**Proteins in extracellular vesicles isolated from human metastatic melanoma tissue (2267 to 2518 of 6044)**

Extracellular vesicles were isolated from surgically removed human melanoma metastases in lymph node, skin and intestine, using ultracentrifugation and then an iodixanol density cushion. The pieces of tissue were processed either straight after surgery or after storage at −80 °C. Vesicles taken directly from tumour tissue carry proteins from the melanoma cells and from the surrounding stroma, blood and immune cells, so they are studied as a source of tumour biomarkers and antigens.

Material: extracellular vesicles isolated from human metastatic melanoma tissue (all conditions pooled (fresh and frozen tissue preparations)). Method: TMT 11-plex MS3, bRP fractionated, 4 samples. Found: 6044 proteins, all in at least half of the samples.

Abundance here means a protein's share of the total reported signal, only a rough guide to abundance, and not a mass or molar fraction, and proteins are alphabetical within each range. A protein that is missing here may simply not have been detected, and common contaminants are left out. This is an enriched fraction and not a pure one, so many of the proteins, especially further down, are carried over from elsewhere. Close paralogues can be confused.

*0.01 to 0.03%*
- A1BG Alpha-1B-glycoprotein; known location: secreted
- AACS Acetoacetyl-CoA synthetase; known location: cytoplasm and cytosol
- ABCB10 ATP-binding cassette sub-family B member 10, mitochondrial; known location: mitochondrion
- ACP1 Low molecular weight phosphotyrosine protein phosphatase; known location: cytoplasm
- ACSF3 Malonate--CoA ligase ACSF3, mitochondrial; known location: mitochondrion
- ADD1 Alpha-adducin; known location: cytoplasm and cytoskeleton
- AFM Afamin; known location: secreted
- AGA N(4)-(beta-N-acetylglucosaminyl)-L-asparaginase; known location: lysosome
- ALCAM CD166 antigen; known location: cell membrane and cell projection
- ALDOC Fructose-bisphosphate aldolase C
- AP1G2 AP-1 complex subunit gamma-like 2; known location: Golgi and cytoplasmic vesicle membrane
- APOC1 Apolipoprotein C-I; known location: secreted
- ARFGAP3 ADP-ribosylation factor GTPase-activating protein 3; known location: cytoplasm and Golgi
- ARHGDIA Rho GDP-dissociation inhibitor 1; known location: cytoplasm
- ARHGEF2 Rho guanine nucleotide exchange factor 2; known location: cytoplasm and cytoskeleton
- ARMC6 Armadillo repeat-containing protein 6
- ARRB1 Beta-arrestin-1; known location: cytoplasm and nucleus
- ATP5MJ ATP synthase F(0) complex subunit j, mitochondrial; known location: mitochondrion
- ATXN10 Ataxin-10; known location: cytoplasm and perinuclear region
- AUP1 Lipid droplet-regulating VLDL assembly factor AUP1; known location: endoplasmic reticulum and lipid droplet
- B2M Beta-2-microglobulin; known location: secreted and cell surface
- BAG2 BAG family molecular chaperone regulator 2
- BCAS3 BCAS3 microtubule associated cell migration factor; known location: nucleus and cytoplasm
- BECN1 Beclin-1; known location: cytoplasm and Golgi
- C1QA Complement C1q subcomponent subunit A; known location: secreted and cell surface
- C1QC Complement C1q subcomponent subunit C; known location: secreted and cell surface
- C4BPB C4b-binding protein beta chain; known location: secreted
- CACNA2D2 Voltage-dependent calcium channel subunit alpha-2/delta-2; known location: membrane
- CAPG Macrophage-capping protein; known location: nucleus and cytoplasm
- CARMIL1 F-actin-uncapping protein LRRC16A; known location: cytoplasm and cytoskeleton
- CBR3 Carbonyl reductase [NADPH] 3; known location: cytoplasm
- CD180 CD180 antigen; known location: cell membrane
- CD99 CD99 antigen; known location: membrane
- CDC40 Pre-mRNA-processing factor 17; known location: nucleus
- CDC5L Cell division cycle 5-like protein; known location: nucleus and cytoplasm
- CHST11 Carbohydrate sulfotransferase 11; known location: Golgi
- COPG2 Coatomer subunit gamma-2; known location: cytoplasm and cytosol
- COX5A Cytochrome c oxidase subunit 5A, mitochondrial; known location: mitochondrion
- CSNK2B Casein kinase II subunit beta; known location: nucleus
- CTPS1 CTP synthase 1; known location: cytoplasm and cytosol
- CTSF Cathepsin F; known location: lysosome
- CTSK Cathepsin K; known location: lysosome and secreted
- DCLK1 Serine/threonine-protein kinase DCLK1
- DENND4C DENN domain-containing protein 4C; known location: cytoplasmic vesicle membrane and cell membrane
- DHX37 Probable ATP-dependent RNA helicase DHX37; known location: nucleus and nucleolus
- DIMT1 Dimethyladenosine transferase; known location: nucleus and nucleoplasm
- DIP2C Disco-interacting protein 2 homolog C
- DIS3 Exosome complex exonuclease RRP44; known location: cytoplasm and nucleus
- DLG1 Disks large homolog 1; known location: cell membrane and basolateral cell membrane
- DPYSL3 Dihydropyrimidinase-related protein 3; known location: cytoplasm and cell projection
- DRG2 Developmentally-regulated GTP-binding protein 2; known location: nucleus and cytoplasm
- DUS1L tRNA-dihydrouridine(16/17) synthase [NAD(P)(+)]-like; known location: cytoplasm and nucleus
- DYNC1LI2 Cytoplasmic dynein 1 light intermediate chain 2; known location: cytoplasm and cytoskeleton
- EDEM2 ER degradation-enhancing alpha-mannosidase-like protein 2; known location: endoplasmic reticulum
- EEF1E1 Eukaryotic translation elongation factor 1 epsilon-1; known location: cytoplasm and cytosol
- EFL1 Elongation factor-like GTPase 1
- EMC8 ER membrane protein complex subunit 8; known location: endoplasmic reticulum
- EPS15 Epidermal growth factor receptor substrate 15; known location: cytoplasm and cell membrane
- EPS8 Epidermal growth factor receptor kinase substrate 8; known location: cytoplasm and cell cortex
- ERBB2 Receptor tyrosine-protein kinase erbB-2; known location: cell membrane and cell projection
- EXOSC10 Exosome complex component 10; known location: cytoplasm and nucleus
- FAM8A1 Protein FAM8A1; known location: membrane
- FHL1 Four and a half LIM domains protein 1; known location: cytoplasm and nucleus
- FKBP14 Peptidyl-prolyl cis-trans isomerase FKBP14; known location: endoplasmic reticulum
- FMNL1 Formin-like protein 1; known location: cytoplasm and cell membrane
- FN3K Fructosamine-3-kinase
- FNDC3A Fibronectin type-III domain-containing protein 3A; known location: Golgi
- FOXK1 Forkhead box protein K1; known location: nucleus and cytoplasm
- FOXRED1 FAD-dependent oxidoreductase domain-containing protein 1; known location: mitochondrion
- FTL Ferritin light chain; known location: cytoplasmic vesicle and autophagosome
- GATD3B Glutamine amidotransferase-like class 1 domain-containing protein 3B, mitochondrial
- GDPD1 Lysophospholipase D GDPD1; known location: cytoplasm and membrane
- GEMIN4 Gem-associated protein 4; known location: cytoplasm and nucleus
- GEMIN5 Gem-associated protein 5; known location: nucleus and nucleoplasm
- GGCT Gamma-glutamylcyclotransferase
- GID8 Glucose-induced degradation protein 8 homolog; known location: cytoplasm and nucleus
- GNAO1 Guanine nucleotide-binding protein G(o) subunit alpha; known location: cell membrane and membrane
- GNG10 Guanine nucleotide-binding protein G(I)/G(S)/G(O) subunit gamma-10; known location: cell membrane
- GNG5 Guanine nucleotide-binding protein G(I)/G(S)/G(O) subunit gamma-5; known location: cell membrane
- GOLGA4 Golgin subfamily A member 4; known location: cytoplasm and Golgi
- GOT1 Aspartate aminotransferase, cytoplasmic; known location: cytoplasm
- HERC5 E3 ISG15--protein ligase HERC5; known location: cytoplasm and perinuclear region
- HLA-DMB HLA class II histocompatibility antigen, DM beta chain; known location: late endosome membrane and lysosome
- HLA-DPB1 HLA class II histocompatibility antigen, DP beta 1 chain; known location: cell membrane and endoplasmic reticulum
- HNRNPA3 Heterogeneous nuclear ribonucleoprotein A3; known location: nucleus
- HRG Histidine-rich glycoprotein; known location: secreted
- ICMT Protein-S-isoprenylcysteine O-methyltransferase; known location: endoplasmic reticulum
- IDUA Alpha-L-iduronidase; known location: lysosome
- IGLL5 Immunoglobulin lambda-like polypeptide 5; known location: secreted
- IKBKB Inhibitor of nuclear factor kappa-B kinase subunit beta; known location: cytoplasm and nucleus
- ILF2 Interleukin enhancer-binding factor 2; known location: nucleus and nucleolus
- ISG20L2 Interferon-stimulated 20 kDa exonuclease-like 2; known location: nucleus and nucleolus
- JUP Junction plakoglobin; known location: cell junction and adherens junction
- KMT2C Histone-lysine N-methyltransferase 2C; known location: nucleus
- LACTB2 Endoribonuclease LACTB2; known location: mitochondrion
- LONP2 Lon protease homolog 2, peroxisomal; known location: peroxisome
- MANBA Beta-mannosidase; known location: lysosome
- MAP2 Microtubule-associated protein 2; known location: cytoplasm and cytoskeleton
- MAPK1 Mitogen-activated protein kinase 1; known location: cytoplasm and cytoskeleton
- MAPK14 Mitogen-activated protein kinase 14; known location: cytoplasm and nucleus
- MCM7 DNA replication licensing factor MCM7; known location: nucleus and chromosome
- MCOLN1 Mucolipin-1; known location: late endosome membrane and lysosome
- MED24 Mediator of RNA polymerase II transcription subunit 24; known location: nucleus
- MFN1 Mitofusin-1; known location: mitochondrion and cytoplasm
- MIOS GATOR2 complex protein MIOS; known location: lysosome
- MKLN1 Muskelin; known location: cytoplasm and cytosol
- MPP1 55 kDa erythrocyte membrane protein; known location: cell membrane and cell projection
- MPV17 Mitochondrial inner membrane protein Mpv17; known location: mitochondrion
- MRPL37 Large ribosomal subunit protein mL37; known location: mitochondrion
- MRPL45 Large ribosomal subunit protein mL45; known location: mitochondrion
- MTAP S-methyl-5'-thioadenosine phosphorylase; known location: cytoplasm and nucleus
- MTHFS 5-formyltetrahydrofolate cyclo-ligase; known location: cytoplasm
- MTPAP Poly(A) RNA polymerase, mitochondrial; known location: cytoplasm and mitochondrion
- MTX1 Metaxin-1; known location: membrane and mitochondrion
- NARS2 Asparaginyl-tRNA synthetase; known location: mitochondrion
- NCS1 Neuronal calcium sensor 1; known location: Golgi and postsynaptic density
- NDUFA12 NADH dehydrogenase [ubiquinone] 1 alpha subcomplex subunit 12; known location: mitochondrion
- NDUFAF7 Protein arginine methyltransferase NDUFAF7, mitochondrial; known location: mitochondrion
- NDUFB9 NADH dehydrogenase [ubiquinone] 1 beta subcomplex subunit 9; known location: mitochondrion
- NFXL1 NF-X1-type zinc finger protein NFXL1; known location: membrane
- NKRF NF-kappa-B-repressing factor; known location: nucleus and nucleolus
- NME1 Nucleoside diphosphate kinase A; known location: cytoplasm and nucleus
- NNMT Nicotinamide N-methyltransferase; known location: cytoplasm
- NOA1 Nitric oxide-associated protein 1; known location: mitochondrion
- NT5C3A Cytosolic 5'-nucleotidase 3A; known location: cytoplasm and endoplasmic reticulum
- OGA Protein O-GlcNAcase; known location: nucleus and cytoplasm
- OPA3 Optic atrophy 3 protein; known location: mitochondrion
- OSBP Oxysterol-binding protein 1; known location: cytoplasm and cytosol
- OTUB1 Ubiquitin thioesterase OTUB1; known location: cytoplasm
- PAK1IP1 p21-activated protein kinase-interacting protein 1; known location: nucleus and nucleolus
- PDE12 2',5'-phosphodiesterase 12; known location: mitochondrion
- PEA15 Astrocytic phosphoprotein PEA-15; known location: cytoplasm
- PFDN6 Prefoldin subunit 6
- PGAM1 Phosphoglycerate mutase 1
- PIKFYVE 1-phosphatidylinositol 3-phosphate 5-kinase; known location: endosome membrane and early endosome membrane
- PLEKHF2 Pleckstrin homology domain-containing family F member 2; known location: early endosome membrane and endoplasmic reticulum
- PPP2R5E Serine/threonine-protein phosphatase 2A 56 kDa regulatory subunit epsilon isoform; known location: cytoplasm
- PRAF2 PRA1 family protein 2; known location: endosome membrane
- PRMT5 Protein arginine N-methyltransferase 5; known location: cytoplasm and nucleus
- PSMA2 Proteasome subunit alpha type-2; known location: cytoplasm and nucleus
- PSMA3 Proteasome subunit alpha type-3; known location: cytoplasm and nucleus
- PSMA5 Proteasome subunit alpha type-5; known location: cytoplasm and nucleus
- PSMB1 Proteasome subunit beta type-1; known location: cytoplasm and nucleus
- PSMD8 26S proteasome non-ATPase regulatory subunit 8
- PTPRG Receptor-type tyrosine-protein phosphatase gamma; known location: membrane
- PUS7 Pseudouridylate synthase 7 homolog; known location: nucleus
- RABEP1 Rab GTPase-binding effector protein 1; known location: cytoplasm and early endosome
- RABGGTA Geranylgeranyl transferase type-2 subunit alpha
- RABL3 Rab-like protein 3
- RAD23B UV excision repair protein RAD23 homolog B; known location: nucleus and cytoplasm
- RALGAPA1 Ral GTPase-activating protein subunit alpha-1; known location: cytoplasm and nucleus
- RANBP1 Ran-specific GTPase-activating protein
- RANBP9 Ran-binding protein 9; known location: cytoplasm and nucleus
- RBM34 RNA-binding protein 34; known location: nucleus and nucleolus
- RDH14 Retinol dehydrogenase 14
- RELCH RAB11-binding protein RELCH; known location: recycling endosome and Golgi
- RHOBTB3 Rho-related BTB domain-containing protein 3; known location: Golgi
- RNF13 E3 ubiquitin-protein ligase RNF13; known location: endoplasmic reticulum and late endosome membrane
- RNPS1 RNA-binding protein with serine-rich domain 1; known location: nucleus and cytoplasm
- ROCK1 Rho-associated protein kinase 1; known location: cytoplasm and cytoskeleton
- RPA2 Replication protein A 32 kDa subunit; known location: nucleus and pml body
- RPL26 Large ribosomal subunit protein uL24; known location: cytoplasm
- RPS12 Small ribosomal subunit protein eS12; known location: cytoplasm and nucleus
- RPS26 Small ribosomal subunit protein eS26; known location: cytoplasm and cytosol
- RPS5 Small ribosomal subunit protein uS7; known location: cytoplasm and nucleus
- RPS6KA3 Ribosomal protein S6 kinase alpha-3; known location: nucleus and cytoplasm
- RRP8 Ribosomal RNA-processing protein 8; known location: nucleus and nucleolus
- RRS1 Ribosome biogenesis regulatory protein homolog; known location: nucleus and nucleolus
- RUFY1 RUN and FYVE domain-containing protein 1; known location: early endosome membrane
- SDHC Succinate dehydrogenase cytochrome b560 subunit, mitochondrial; known location: mitochondrion
- SEC23IP SEC23-interacting protein; known location: cytoplasmic vesicle and copii-coated vesicle membrane
- SELENOO Protein adenylyltransferase SelO, mitochondrial; known location: mitochondrion
- SEZ6L2 Seizure 6-like protein 2; known location: cell membrane and endoplasmic reticulum
- SGTA Small glutamine-rich tetratricopeptide repeat-containing protein alpha; known location: cytoplasm and nucleus
- SLC12A6 Solute carrier family 12 member 6; known location: cell membrane and basolateral cell membrane
- SLC25A19 Mitochondrial thiamine pyrophosphate carrier; known location: mitochondrion
- SLC27A4 Long-chain fatty acid transport protein 4; known location: endoplasmic reticulum
- SLC67A1 Solute carrier family 67 member A1; known location: apical cell membrane
- SLMAP Sarcolemmal membrane-associated protein; known location: cell membrane and sarcolemma
- SMG1 Serine/threonine-protein kinase SMG1; known location: nucleus and cytoplasm
- SNRNP70 U1 small nuclear ribonucleoprotein 70 kDa; known location: nucleus and nucleoplasm
- SORD Sorbitol dehydrogenase; known location: mitochondrion and cell projection
- SOS1 Son of sevenless homolog 1
- SPART Spartin; known location: cytoplasm and midbody
- SPG7 Mitochondrial inner membrane m-AAA protease component paraplegin; known location: mitochondrion
- SPRYD4 SPRY domain-containing protein 4
- SRM Spermidine synthase
- SRSF1 Serine/arginine-rich splicing factor 1; known location: cytoplasm and nucleus
- STAM Signal transducing adapter molecule 1; known location: cytoplasm and early endosome membrane
- STMN1 Stathmin; known location: cytoplasm and cytoskeleton
- STUM Protein stum homolog; known location: membrane
- STX3 Syntaxin-3; known location: apical cell membrane and nucleus
- SUPV3L1 ATP-dependent RNA helicase SUPV3L1, mitochondrial; known location: nucleus and mitochondrion
- SYNE3 Nesprin-3; known location: nucleus and rough endoplasmic reticulum
- TAX1BP1 Tax1-binding protein 1; known location: cytoplasm and mitochondrion
- THOC5 THO complex subunit 5; known location: nucleus and cytoplasm
- THUMPD1 THUMP domain-containing protein 1
- TIMM29 Mitochondrial import inner membrane translocase subunit Tim29; known location: mitochondrion
- TIMM8A Mitochondrial import inner membrane translocase subunit Tim8 A; known location: mitochondrion
- TLN2 Talin-2; known location: cytoplasm and cell junction
- TMED9 Transmembrane emp24 domain-containing protein 9; known location: endoplasmic reticulum and Golgi
- TMEM119 Transmembrane protein 119; known location: cell membrane and cytoplasm
- TMEM259 Membralin; known location: endoplasmic reticulum
- TNPO3 Transportin-3; known location: nucleus and cytoplasm
- TOLLIP Toll-interacting protein; known location: cytoplasm and endosome
- TSPAN9 Tetraspanin-9; known location: membrane
- TTC27 Tetratricopeptide repeat protein 27
- TXNRD2 Thioredoxin reductase 2, mitochondrial; known location: mitochondrion
- TYK2 Non-receptor tyrosine-protein kinase TYK2
- TYMP Thymidine phosphorylase
- UGCG Ceramide glucosyltransferase; known location: Golgi
- UQCRQ Cytochrome b-c1 complex subunit 8; known location: mitochondrion
- USP34 Ubiquitin carboxyl-terminal hydrolase 34
- UXS1 UDP-glucuronic acid decarboxylase 1; known location: Golgi
- VCPIP1 Deubiquitinating protein VCPIP1; known location: nucleus and cytoplasm
- VGF Neurosecretory protein VGF; known location: secreted and cytoplasmic vesicle
- VMA22 Vacuolar ATPase assembly protein VMA22; known location: endosome and lysosome
- VPS13A Intermembrane lipid transfer protein VPS13A; known location: mitochondrion and endoplasmic reticulum
- VPS41 Vacuolar protein sorting-associated protein 41 homolog; known location: endosome membrane and late endosome membrane
- VPS50 Syndetin; known location: recycling endosome and membrane
- XPC DNA repair protein complementing XP-C cells; known location: nucleus and chromosome
- ZNG1B Zinc-regulated GTPase metalloprotein activator 1B; known location: nucleus
- ZW10 Centromere/kinetochore protein zw10 homolog; known location: cytoplasm and endoplasmic reticulum

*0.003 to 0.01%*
- AK4 Adenylate kinase 4, mitochondrial; known location: mitochondrion
- CCZ1B Vacuolar fusion protein CCZ1 homolog B; known location: lysosome
- CIB1 Calcium and integrin-binding protein 1; known location: membrane and cell membrane
- CLTA Clathrin light chain A; known location: cytoplasmic vesicle membrane and membrane
- FNBP1 Formin-binding protein 1; known location: cytoplasm and cytoskeleton
- GOLGA7 Golgin subfamily A member 7; known location: Golgi
- GTF3C2 General transcription factor 3C polypeptide 2; known location: nucleus
- MED17 Mediator of RNA polymerase II transcription subunit 17; known location: nucleus
- MRPL30 Large ribosomal subunit protein uL30m; known location: mitochondrion
- MYL12B Myosin regulatory light chain 12B
- NDUFB6 NADH dehydrogenase [ubiquinone] 1 beta subcomplex subunit 6; known location: mitochondrion
- NOTCH2 Neurogenic locus notch homolog protein 2; known location: cell membrane and nucleus
- PEX10 Peroxisome biogenesis factor 10; known location: peroxisome
- PIGN GPI ethanolamine phosphate transferase 1; known location: endoplasmic reticulum
- PLXNA2 Plexin-A2; known location: cell membrane
- PTPN9 Tyrosine-protein phosphatase non-receptor type 9; known location: cytoplasm
- QDPR Dihydropteridine reductase
- RBM14 RNA-binding protein 14; known location: nucleus and nucleolus
- RTTN Rotatin; known location: cytoplasm and cytoskeleton
- SKIC8 Superkiller complex protein 8; known location: nucleus and cytoplasm
- SLC25A15 Mitochondrial ornithine transporter 1; known location: mitochondrion
- SLC5A3 Sodium/myo-inositol cotransporter; known location: apical cell membrane and basolateral cell membrane
- SRSF4 Serine/arginine-rich splicing factor 4; known location: nucleus
- TBRG4 FAST kinase domain-containing protein 4; known location: mitochondrion
- TGFBRAP1 Transforming growth factor-beta receptor-associated protein 1; known location: cytoplasm and early endosome
- TOR1AIP2 Torsin-1A-interacting protein 2; known location: endoplasmic reticulum and nucleus
- TRIM47 E3 ubiquitin-protein ligase TRIM47; known location: cytoplasm and nucleus
- USP4 Ubiquitin carboxyl-terminal hydrolase 4; known location: cytoplasm and nucleus
- VMA12 Vacuolar ATPase assembly protein VMA12; known location: cytoplasmic vesicle and copi-coated vesicle membrane